NCU06247, AMP-activated protein kinase glycogen-binding domain-containing protein, Neurospora crassa

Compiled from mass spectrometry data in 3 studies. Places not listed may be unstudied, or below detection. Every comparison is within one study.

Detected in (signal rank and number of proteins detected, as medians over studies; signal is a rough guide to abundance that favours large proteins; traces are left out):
- conidia | no. 410 of 3600 (1 study)
- cultured cells | no. 550 of 3200 (2 studies, 530 to 580)
- mycelium | no. 660 of 3600 (1 study)